== Targeted polar metabolite panel (positive ion mode) in feces of dogs with idiopathic epilepsy before a placebo diet ==

Client-owned dogs with drug-resistant idiopathic epilepsy provided freshly voided feces after at least three weeks on a common adult maintenance diet. These dogs were subsequently assigned to a long-chain triglyceride placebo diet. Polar metabolites were extracted from freeze-dried feces and measured with a targeted reversed-phase LC–MS panel in positive ion mode.

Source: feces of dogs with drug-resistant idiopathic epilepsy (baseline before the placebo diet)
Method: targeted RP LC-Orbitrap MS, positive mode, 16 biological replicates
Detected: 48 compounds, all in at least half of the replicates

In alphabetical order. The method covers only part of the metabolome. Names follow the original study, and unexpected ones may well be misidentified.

3-Dehydroxycarnitine
5-Hydroxytryptophan
Acetylcholine
Adenine
Alanine
Betaine
CAR 4:0;DC
Carnitine
Carnosine
Citrulline
Creatine
Dimethylarginine
DOPA
Ethanolamine
gamma-Glutamylphenylalanine
Glucosamine
Glucosamine 6-phosphate
Glucose
Glutamic acid
Glutamine
Glycerol
Glycine
Histamine
Hypoxanthine
Imidazoleacetic acid
Imidazolepropionic acid
Inosine
Isoleucine
Leucine
Leucyl-Glycine
Lysine
Methionine
N-Acetylarginine
N-Acetylasparagine
N-Acetylglucosamine
N6,N6,N6-Trimethyllysine
N6,N6-Dimethyllysine
Nicotinic acid
Proline
Pyridoxamine
Pyridoxine
Serine
Thiamine
Thiazolidine-4-carboxylic acid
Threonine
trans-4-Hydroxyproline
Trimethylamine
Urocanic acid

The panel covers amino acids, carnitine and a short-chain dicarboxylic acylcarnitine, B vitamins such as thiamine and pyridoxine, and several histidine-derived compounds. Among the histidine derivatives, imidazolepropionic acid, urocanic acid, histamine and imidazoleacetic acid can be made by gut bacteria. Trimethylamine, also on the panel, is a typical product of microbial metabolism of choline and carnitine.